## PF3D7_1149000 Antigen 332, DBL-like protein in Plasmodium falciparum

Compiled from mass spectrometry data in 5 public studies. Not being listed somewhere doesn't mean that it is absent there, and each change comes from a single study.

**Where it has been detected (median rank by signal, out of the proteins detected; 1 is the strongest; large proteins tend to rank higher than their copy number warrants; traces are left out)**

  asexual blood stage (Plasmodium falciparum with Homo sapiens); rank 260 of 5900 (1 study)
  cultured cells; rank 250 of 3500 (3 studies, 180 to 580)
  gametocytes; rank 420 of 4300 (1 study)
  cultured cells (Plasmodium falciparum with Homo sapiens); rank 420 of 2500 (1 study)

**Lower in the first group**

  DPL deletion vs wild type, day 6 [Plasmodium falciparum IGP2 gametocytes in cultured human red blood cells]: 1.7x (n=4)